Title: Q8SD88 – PHIKZ074 in Pseudomonas phage phiKZ

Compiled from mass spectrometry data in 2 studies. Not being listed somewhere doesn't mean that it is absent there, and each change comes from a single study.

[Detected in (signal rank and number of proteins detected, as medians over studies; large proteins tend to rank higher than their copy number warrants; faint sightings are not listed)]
- cultured cells (Pseudomonas aeruginosa with Pseudomonas phage phiKZ); no. 380 of 3000 (2 studies, 190 to 570)

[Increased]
- phiKZ infection (5 min) vs uninfected, without Juk [Pseudomonas aeruginosa cells grown in culture]: 6.8-fold (n=3)

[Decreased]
- Juk-expressing vs Juk-lacking cells, both infected with phiKZ for 5 min [Pseudomonas aeruginosa cells grown in culture]: 5.3-fold (n=3)